# Protein content of crucian carp (Carassius carassius) brain measured by label-free mass spectrometry [1-213 of 640]

The crucian carp is a freshwater cyprinid that can survive complete loss of oxygen for months in cold water by lowering its energy use and relying on glycolysis fuelled by liver glycogen. This brain sample comes from one fish in an experiment comparing normoxia, five days of anoxia, and anoxia followed by a day of reoxygenation; which group it belongs to is not known. Proteins were identified by matching spectra against the closely related goldfish (Carassius auratus) protein database, so names follow goldfish gene models.

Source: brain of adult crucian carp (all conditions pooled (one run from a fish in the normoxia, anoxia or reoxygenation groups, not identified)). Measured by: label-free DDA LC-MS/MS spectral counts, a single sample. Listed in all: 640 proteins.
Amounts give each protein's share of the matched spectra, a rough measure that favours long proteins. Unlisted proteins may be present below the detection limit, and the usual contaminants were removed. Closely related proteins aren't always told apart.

| rank | gene | accession | protein | amount (%) |
| --- | --- | --- | --- | --- |
| 1 | LOC113039845 | A0A6P6J2G2 | Tubulin beta chain | 2.1 |
| 2 | sptan1 | A0A6P6IX35 | Spectrin alpha chain, non-erythrocytic 1 isoform X1 | 1.6 |
| 3 | atp1a1b | A0A6P6KQ07 | Sodium/potassium-transporting ATPase subunit alpha | 1.3 |
| 4 | LOC113055388 | A0A6P6L1Q3 | Spectrin beta chain | 1.3 |
| 5 | LOC113047237 | A0A6P6JXJ1 | Glial fibrillary acidic protein | 1.2 |
| 6 | LOC113045123 | A0A6P6JP85 | Tubulin beta chain | 1.1 |
| 7 | LOC113070062 | A0A6P6MRH0 | Fructose-bisphosphate aldolase | 1 |
| 8 | ckbb | A0A6P6RNX1 | creatine kinase | 1 |
| 9 | LOC113078677 | A0A6P6NF44 | ATP synthase subunit beta | 0.95 |
| 10 | LOC113115749 | A0A6P6R1B9 | Glyceraldehyde-3-phosphate dehydrogenase | 0.94 |
| 11 | LOC113118074 | A0A6P6RAH8 | Pyruvate kinase | 0.92 |
| 12 | neff1 | A0A6P6MXY0 | Low molecular weight neuronal intermediate filament | 0.87 |
| 13 | eno1a | A0A6P6MKN0 | phosphopyruvate hydratase | 0.76 |
| 14 | hspa8 | A0A6P6QBY3 | Heat shock cognate 71 kDa protein | 0.68 |
| 15 | LOC113038909 | A0A6P6J1R5 | ATP synthase subunit alpha | 0.66 |
| 16 | LOC113112776 | A0A6P6QLJ3 | hexokinase | 0.66 |
| 17 | LOC113115183 | A0A6P6QYP4 | Clathrin heavy chain | 0.65 |
| 18 | LOC113058784 | A0A6P6LH05 | Dehydrogenase/reductase SDR family member 12-like | 0.65 |
| 19 | LOC113063822 | A0A6P6LZU9 | Dihydropyrimidinase-related protein 3 | 0.6 |
| 20 | LOC113098458 | A0A6P6PDZ4 | Cytoplasmic dynein 1 heavy chain 1 | 0.6 |
| 21 | LOC113068555 | A0A6P6MK55 | Heat shock protein HSP 90-beta-like | 0.59 |
| 22 | LOC113060017 | A0A6P6LIZ5 | Sodium/potassium-transporting ATPase subunit alpha | 0.57 |
| 23 | LOC113059957 | A0A6P6LIN3 | Triosephosphate isomerase | 0.57 |
| 24 | LOC113044145 | A0A6P6JIR9 | Synaptic vesicle membrane protein VAT-1 homolog | 0.56 |
| 25 | LOC113048919 | A0A6P6K399 | H(+)-transporting two-sector ATPase | 0.53 |
| 26 | LOC113065510 | A0A6P6M7M9 | Rab GDP dissociation inhibitor | 0.51 |
| 27 | LOC113109721 | A0A6P6Q7W6 | Vacuolar proton pump subunit B | 0.5 |
| 28 | epd1 | P13506 | Ependymin-1 | 0.5 |
| 29 | LOC113050233 | A0A6P6K944 | 14-3-3 protein beta/alpha-A | 0.45 |
| 30 | LOC113105738 | A0A6P6PR34 | Alpha-1,4 glucan phosphorylase | 0.45 |
| 31 | stxbp1a | A0A6P6IWW0 | Syntaxin-binding protein 1 | 0.45 |
| 32 | Q90307 | Q90307 | IF rod domain-containing protein | 0.45 |
| 33 | fabp7a | A0A6P6NXE5 | Fatty acid binding protein 7, brain, a | 0.45 |
| 34 | nsfa | A0A6P6JLX3 | Vesicle-fusing ATPase | 0.45 |
| 35 | LOC113109711 | A0A6P6Q720 | Dihydropyrimidinase-related protein 2 | 0.44 |
| 36 | LOC113108448 | A0A6P6Q2V7 | 60 kDa heat shock protein, mitochondrial | 0.44 |
| 37 | LOC113045628 | A0A6P6JQK7 | Glutamine synthetase | 0.41 |
| 38 | slc25a6 | A0A6P6KQ40 | ADP/ATP translocase | 0.41 |
| 39 | prph | A0A6P6MNG3 | Plasticin | 0.41 |
| 40 | LOC113070089 | A0A6P6MRK3 | Phosphoglycerate kinase | 0.4 |
| 41 | dnm1a | A0A6P6MTJ5 | dynamin GTPase | 0.4 |
| 42 | pcxa | A0A6P6IVN6 | Pyruvate carboxylase | 0.38 |
| 43 | LOC113111213 | A0A6P6QH95 | Calcium-transporting ATPase | 0.37 |
| 44 | LOC113067210 | A0A6P6MG14 | Glucose-6-phosphate isomerase | 0.37 |
| 45 | LOC113058769 | A0A6P6LGZ4 | Alpha-actinin-4 isoform X5 | 0.35 |
| 46 | LOC113061623 | A0A6P6LSC6 | Isocitrate dehydrogenase | 0.35 |
| 47 | LOC113117296 | A0A6P6R8Y2 | Dihydropyrimidinase-related protein 5-like | 0.35 |
| 48 | vcp | A0A6P6K7G6 | Transitional endoplasmic reticulum ATPase | 0.35 |
| 49 | LOC113066007 | A0A6P6MBN3 | T-complex protein 1 subunit epsilon | 0.34 |
| 50 | LOC113081961 | A0A6P6NMB3 | Serine/threonine-protein phosphatase 2A 65 kDa regulatory subunit A beta isoform | 0.34 |
| 51 | LOC113058475 | A0A6P6LC90 | 14-3-3 protein epsilon | 0.34 |
| 52 | LOC113095990 | A0A6P6P896 | Tubulin alpha chain | 0.32 |
| 53 | cfl1 | A0A6P6L9Z3 | Cofilin-1 | 0.32 |
| 54 | LOC113061598 | A0A6P6LT20 | Guanine nucleotide-binding protein G(o) subunit alpha | 0.32 |
| 55 | ywhag2 | A0A6P6QYX4 | 14-3-3 protein gamma-B | 0.32 |
| 56 | LOC113043356 | A0A6P6JDW9 | Creatine kinase U-type, mitochondrial | 0.32 |
| 57 | LOC113045234 | A0A6P6JPP9 | Elongation factor 2 | 0.31 |
| 58 | LOC113048028 | A0A6P6JZN1 | L-lactate dehydrogenase | 0.31 |
| 59 | LOC113049502 | A0A6P6K619 | Hemoglobin subunit alpha | 0.31 |
| 60 | LOC113047833 | A0A6P6JYM0 | aldose reductase | 0.31 |
| 61 | LOC113075095 | A0A6P6N5B0 | Phosphoglycerate mutase | 0.31 |
| 62 | inab | A0A6P6JKB2 | Internexin neuronal intermediate filament protein, alpha b | 0.31 |
| 63 | LOC113094590 | A0A6P6P4S4 | Vacuolar proton pump subunit B | 0.29 |
| 64 | LOC113109942 | A0A6P6Q7Y5 | Malate dehydrogenase | 0.29 |
| 65 | ef-1 alpha | Q90YC1 | Elongation factor 1-alpha | 0.28 |
| 66 | LOC113112925 | A0A6P6QMS0 | Sidoreflexin | 0.28 |
| 67 | LOC113049591 | A0A6P6K9R4 | Spectrin beta chain | 0.28 |
| 68 | LOC113057312 | A0A6P6L7C0 | Glutamate dehydrogenase 1, mitochondrial | 0.26 |
| 69 | pygb | A0A6P6R8J8 | Alpha-1,4 glucan phosphorylase | 0.26 |
| 70 | mbpa | A0A6P6RKG4 | Myelin basic protein | 0.26 |
| 71 | LOC113066880 | A0A6P6ME03 | Microtubule-associated protein 1B-like isoform X1 | 0.26 |
| 72 | LOC113048327 | A0A6P6K174 | T-complex protein 1 subunit beta | 0.26 |
| 73 | LOC113059168 | A0A6P6LF66 | T-complex protein 1 subunit gamma | 0.26 |
| 74 | LOC113056857 | A0A6P6L779 | Aspartate aminotransferase | 0.26 |
| 75 | LOC113057772 | A0A6P6L946 | ADP/ATP translocase | 0.25 |
| 76 | LOC113062584 | A0A6P6LXV0 | Sodium/potassium-transporting ATPase subunit alpha | 0.25 |
| 77 | LOC113107875 | A0A6P6PZ58 | Guanine nucleotide-binding protein G(I)/G(S)/G(T) subunit beta-1 | 0.25 |
| 78 | LOC113051723 | A0A6P6KGR2 | 14-3-3 protein epsilon | 0.25 |
| 79 | LOC113084879 | A0A6P6NQE0 | ATP-dependent 6-phosphofructokinase | 0.23 |
| 80 | snap25a | P36977 | Synaptosomal-associated protein 25-A | 0.23 |
| 81 | LOC113057898 | A0A6P6L9Q8 | Sodium/potassium-transporting ATPase subunit beta | 0.23 |
| 82 | hba | P02018 | Hemoglobin subunit alpha | 0.23 |
| 83 | cct6a | A0A6P6M286 | T-complex protein 1 subunit zeta | 0.23 |
| 84 | LOC113059739 | A0A6P6LHP2 | T-complex protein 1 subunit delta | 0.23 |
| 85 | LOC113067954 | A0A6P6MJN0 | Rab GDP dissociation inhibitor | 0.23 |
| 86 | LOC113051378 | A0A6P6KFI9 | Aspartate aminotransferase | 0.23 |
| 87 | LOC113115849 | A0A6P6R1B6 | Glycogen debranching enzyme | 0.23 |
| 88 | LOC113058266 | A0A6P6LB01 | Fructose-bisphosphate aldolase | 0.23 |
| 89 | LOC113062435 | A0A6P6LU89 | phosphopyruvate hydratase | 0.23 |
| 90 | LOC113107677 | A0A6P6PZA8 | Synapsin-1 | 0.23 |
| 91 | cct7 | A0A6P6PUC1 | T-complex protein 1 subunit eta | 0.22 |
| 92 | LOC113097152 | A0A6P6PC43 | Clathrin heavy chain | 0.22 |
| 93 | LOC113045081 | A0A6P6JN32 | Myelin protein P0-like isoform X1 | 0.22 |
| 94 | LOC113055801 | A0A6P6L363 | Annexin | 0.22 |
| 95 | LOC113039121 | A0A6P6IYL4 | dynamin GTPase | 0.22 |
| 96 | LOC113040311 | A0A6P6J2Y7 | AMP deaminase | 0.22 |
| 97 | LOC113053230 | A0A6P6KNJ2 | Isocitrate dehydrogenase | 0.22 |
| 98 | LOC113050684 | A0A6P6KCT5 | Protein disulfide-isomerase | 0.22 |
| 99 | LOC113060549 | A0A6P6LLB4 | Heat shock 70 kDa protein 4L-like isoform X1 | 0.22 |
| 100 | LOC113095897 | A0A6P6P7P3 | Glutamate receptor | 0.22 |
| 101 | LOC113053149 | A0A6P6KN42 | 60 kDa heat shock protein, mitochondrial | 0.22 |
| 102 | LOC113038727 | A0A6P6IWQ7 | Neurofilament light polypeptide-like | 0.21 |
| 103 | LOC113055539 | A0A6P6KZM1 | Heterochromatin protein 1-binding protein 3 | 0.21 |
| 104 | LOC113118236 | A0A6P6RD08 | Coactosin-like protein | 0.21 |
| 105 | LOC113116491 | A0A6P6R4S4 | Myelin basic protein | 0.21 |
| 106 | LOC113039114 | A0A6P6IYI7 | Alpha-adducin | 0.21 |
| 107 | LOC113042562 | A0A6P6JA61 | Vimentin | 0.21 |
| 108 | LOC113049814 | A0A6P6K8L2 | V-type proton ATPase subunit G | 0.21 |
| 109 | LOC113064187 | A0A6P6M1R3 | Neurofilament light polypeptide-like | 0.21 |
| 110 | LOC113086591 | A0A6P6NQH7 | Fatty acid-binding protein, brain-like | 0.21 |
| 111 | LOC113117074 | A0A6P6R7X5 | Methylmalonate-semialdehyde/malonate-semialdehyde dehydrogenase [acylating], mitochondrial | 0.21 |
| 112 | tcp1 | A0A6P6J6F2 | T-complex protein 1 subunit alpha | 0.21 |
| 113 | cndp1 | A0A6P6R0F0 | Cytosolic non-specific dipeptidase | 0.21 |
| 114 | LOC113038291 | A0A6P6IVJ7 | calcium/calmodulin-dependent protein kinase | 0.19 |
| 115 | LOC113043668 | A0A6P6JH59 | Amino acid transporter | 0.19 |
| 116 | LOC113039071 | A0A6P6IYA5 | Asparagine--tRNA ligase, cytoplasmic | 0.19 |
| 117 | LOC113052789 | A0A6P6KNM0 | Myoglobin | 0.19 |
| 118 | mpz | A0A6P6RNB8 | Myelin protein P0 isoform X1 | 0.19 |
| 119 | LOC113059250 | A0A6P6LIX5 | Glyceraldehyde-3-phosphate dehydrogenase | 0.19 |
| 120 | fscn1b | A0A6P6JKX0 | Fascin | 0.19 |
| 121 | LOC113050561 | A0A6P6KBX6 | Phosphoglucomutase-1-like | 0.19 |
| 122 | LOC113050438 | A0A6P6KDG9 | Calcium-dependent secretion activator 1-like isoform X1 | 0.19 |
| 123 | GST Pi | Q1G1Y5 | Glutathione S-transferase | 0.19 |
| 124 | hspa5 | A0A6P6MRE2 | 78 kDa glucose-regulated protein | 0.19 |
| 125 | LOC113078074 | A0A6P6NCY5 | Elongation factor 2-like | 0.19 |
| 126 | LOC113038711 | A0A6P6IWM9 | NAD(P) transhydrogenase, mitochondrial | 0.19 |
| 127 | ap2b1 | A0A6P6K6X7 | AP complex subunit beta | 0.19 |
| 128 | LOC113106967 | A0A6P6PUQ1 | Non-selective voltage-gated ion channel VDAC3 | 0.19 |
| 129 | LOC113063002 | A0A6P6LYK8 | Syntaxin-binding protein 6-like isoform X1 | 0.18 |
| 130 | LOC113054931 | A0A6P6KYS6 | Synapsin-1 | 0.18 |
| 131 | cap1 | A0A6P6RG90 | Adenylyl cyclase-associated protein | 0.18 |
| 132 | LOC113056047 | A0A6P6L179 | Aconitate hydratase, mitochondrial | 0.18 |
| 133 | LOC113071629 | A0A6P6MVV1 | T-complex protein 1 subunit theta | 0.18 |
| 134 | LOC113069162 | A0A6P6MN50 | transketolase | 0.18 |
| 135 | ywhaqb | A0A6P6LLK3 | 14-3-3 protein zeta/delta | 0.18 |
| 136 | LOC113044009 | A0A6P6JI65 | Malate dehydrogenase | 0.18 |
| 137 | LOC113065742 | A0A6P6MAU1 | Tubulin alpha chain | 0.18 |
| 138 | sdha | A0A6P6LWZ8 | Succinate dehydrogenase [ubiquinone] flavoprotein subunit, mitochondrial | 0.18 |
| 139 | LOC113119189 | A0A6P6RFP4 | 14-3-3 protein beta/alpha-A-like | 0.18 |
| 140 | LOC113057171 | A0A6P6L6G3 | Non-selective voltage-gated ion channel VDAC2 | 0.18 |
| 141 | LOC113057891 | A0A6P6L9L3 | Septin | 0.18 |
| 142 | LOC113043347 | A0A6P6JDW2 | Protein disulfide-isomerase | 0.18 |
| 143 | LOC113116608 | A0A6P6R5Z6 | Acyl-CoA-binding domain-containing protein 7-like | 0.16 |
| 144 | LOC113038197 | A0A6P6ITY2 | Non-selective voltage-gated ion channel VDAC1 | 0.16 |
| 145 | LOC113078106 | A0A6P6ND21 | Fructose-bisphosphate aldolase | 0.16 |
| 146 | LOC113044615 | A0A6P6JLB6 | Sodium/potassium-transporting ATPase subunit alpha | 0.16 |
| 147 | LOC113038690 | A0A6P6IWD5 | Gelsolin | 0.16 |
| 148 | LOC113073191 | A0A6P6MZX8 | Calcium-transporting ATPase | 0.16 |
| 149 | LOC113066091 | A0A6P6M9X7 | Proteasome activator complex subunit 1 | 0.16 |
| 150 | LOC113117751 | A0A6P6RAH9 | Beta-soluble NSF attachment protein-like | 0.16 |
| 151 | LOC113117716 | A0A6P6R9G7 | Visinin-like protein 1 | 0.16 |
| 152 | LOC113108276 | A0A6P6Q1T5 | D-3-phosphoglycerate dehydrogenase | 0.15 |
| 153 | LOC113054257 | A0A6P6KT39 | Dihydropyrimidinase-related protein 2 | 0.15 |
| 154 | atp1b2a | A0A6P6J763 | Sodium/potassium-transporting ATPase subunit beta | 0.15 |
| 155 | LOC113107834 | A0A6P6PYY1 | Glutamate receptor | 0.15 |
| 156 | LOC113093924 | A0A6P6P3M0 | ATP synthase subunit b | 0.15 |
| 157 | LOC113039620 | A0A6P6J1B8 | Heterogeneous nuclear ribonucleoprotein M isoform X1 | 0.15 |
| 158 | LOC113107039 | A0A6P6PV22 | Neurofilament medium polypeptide-like | 0.15 |
| 159 | neflb | A0A6P6PW49 | Neurofilament light polypeptide | 0.15 |
| 160 | LOC113114722 | A0A6P6QVM7 | Dehydrogenase/reductase SDR family member 12-like | 0.15 |
| 161 | LOC113045075 | A0A6P6JMG4 | Cold-inducible RNA-binding protein B-like isoform X1 | 0.15 |
| 162 | P18520 | P18520 | Intermediate filament protein ON3 | 0.15 |
| 163 | eno3 | A0A6P6J738 | Beta-enolase | 0.15 |
| 164 | ggctb | A0A6P6R0Q0 | Gamma-glutamylcyclotransferase | 0.15 |
| 165 | LOC113094692 | A0A6P6P543 | E1 ubiquitin-activating enzyme | 0.15 |
| 166 | LOC113117373 | A0A6P6R7I9 | 14-3-3 protein zeta-like | 0.15 |
| 167 | LOC113120473 | A0A6P6RK83 | Beta-soluble NSF attachment protein-like isoform X1 | 0.15 |
| 168 | LOC113052990 | A0A6P6KPH2 | Plastin-2-like | 0.15 |
| 169 | LOC113057964 | A0A6P6LA11 | Endoplasmin | 0.15 |
| 170 | LOC113114163 | A0A6P6QUC6 | Cofilin-2-like isoform X1 | 0.13 |
| 171 | cd59a | A0A6P6PQV0 | MAC-inhibitory protein | 0.13 |
| 172 | LOC113054153 | A0A6P6KV67 | 14-3-3 protein gamma-like | 0.13 |
| 173 | LOC113039046 | A0A6P6IY96 | Annexin | 0.13 |
| 174 | LOC113041674 | A0A6P6J6Y2 | Protein NDRG2 | 0.13 |
| 175 | LOC113045524 | A0A6P6JR36 | V-type proton ATPase subunit H | 0.13 |
| 176 | LOC113048505 | A0A6P6K4V3 | Clathrin coat assembly protein AP180 | 0.13 |
| 177 | LOC113038234 | A0A6P6IUB4 | Dihydropyrimidinase-related protein 3-like isoform X1 | 0.13 |
| 178 | LOC113062097 | A0A6P6LVJ9 | Programmed cell death 6-interacting protein | 0.13 |
| 179 | atp5f1c | A0A6P6LSF9 | ATP synthase subunit gamma | 0.13 |
| 180 | atp2b3b | A0A6P6MNI1 | Calcium-transporting ATPase | 0.13 |
| 181 | LOC113050118 | A0A6P6K8K4 | Fascin | 0.13 |
| 182 | LOC113045940 | A0A6P6JS36 | 40S ribosomal protein S8 | 0.13 |
| 183 | phb | A0A6P6JXI4 | Prohibitin | 0.13 |
| 184 | LOC113051826 | A0A6P6KJL1 | Rap1 GTPase-GDP dissociation stimulator 1-like isoform X1 | 0.13 |
| 185 | LOC113058542 | A0A6P6LFT1 | Echinoderm microtubule-associated protein-like 2 isoform X1 | 0.13 |
| 186 | LOC113049099 | A0A6P6K797 | Reticulon | 0.13 |
| 187 | anxa3b | A0A6P6Q7S0 | Annexin | 0.13 |
| 188 | pfkla | A0A6P6KLK7 | ATP-dependent 6-phosphofructokinase | 0.13 |
| 189 | LOC113114377 | A0A6P6QUE1 | WD repeat-containing protein 1-like isoform X1 | 0.13 |
| 190 | LOC113113690 | A0A6P6QU51 | ATP-dependent 6-phosphofructokinase | 0.13 |
| 191 | LOC113039566 | A0A6P6J152 | glutaminase | 0.13 |
| 192 | LOC113039885 | A0A6P6J192 | Gamma-adducin-like isoform X1 | 0.13 |
| 193 | LOC113043185 | A0A6P6JFP5 | Solute carrier family 25 member 3 | 0.13 |
| 194 | phb2a | A0A6P6JR38 | Prohibitin | 0.13 |
| 195 | LOC113048544 | A0A6P6K510 | RNA helicase | 0.13 |
| 196 | LOC113108206 | A0A343X8I2 | Thymosin beta | 0.12 |
| 197 | LOC113111551 | A0A6P6QFB8 | glutamate dehydrogenase | 0.12 |
| 198 | LOC113038138 | A0A6P6ITN0 | Phosphoglycerate kinase | 0.12 |
| 199 | LOC113039671 | A0A6P6J1L7 | peptidylprolyl isomerase | 0.12 |
| 200 | plp1b | A0A6P6K2P9 | Proteolipid protein 1b isoform X1 | 0.12 |
| 201 | eef1g | Q90YC0 | Elongation factor 1-gamma | 0.12 |
| 202 | LOC113116718 | A0A6P6R5Y0 | 14-3-3 protein zeta-like | 0.12 |
| 203 | LOC113059924 | A0A6P6LLQ9 | V-type proton ATPase subunit E 1-like | 0.12 |
| 204 | LOC113116428 | A0A6P6R5Q7 | Flotillin | 0.12 |
| 205 | eno1b | A0A6P6P588 | phosphopyruvate hydratase | 0.12 |
| 206 | camk2g2 | A0A6P6L9H8 | calcium/calmodulin-dependent protein kinase | 0.12 |
| 207 | vamp2 | A0A6P6KSU4 | Vesicle-associated membrane protein 2 | 0.12 |
| 208 | A0A6P6MZJ6 | A0A6P6MZJ6 | High mobility group-T protein-like | 0.12 |
| 209 | gstr | A0A6P6RHB3 | Glutathione S-transferase A | 0.12 |
| 210 | atp6v0a1b | A0A6P6MA50 | V-type proton ATPase subunit a | 0.12 |
| 211 | LOC113061389 | A0A6P6LNW3 | Pyruvate kinase | 0.12 |
| 212 | LOC113062336 | A0A6P6LTU6 | Myelin basic protein | 0.12 |
| 213 | LOC113117044 | A0A6P6R5V4 | Carbonic anhydrase-related protein | 0.12 |

The most abundant proteins are cytoskeletal (tubulins, non-erythrocytic spectrins), the sodium/potassium pump, glycolytic enzymes and creatine kinase, which fits the brain's high energy demand for ion pumping. Glial fibrillary acidic protein, fatty acid binding protein 7 and glutamine synthetase mark astrocytes, while neuronal intermediate filaments, syntaxin-binding protein 1 and vesicle-fusing ATPase mark neurons and synapses. Values are each protein's share of the spectra in a single run, not absolute amounts.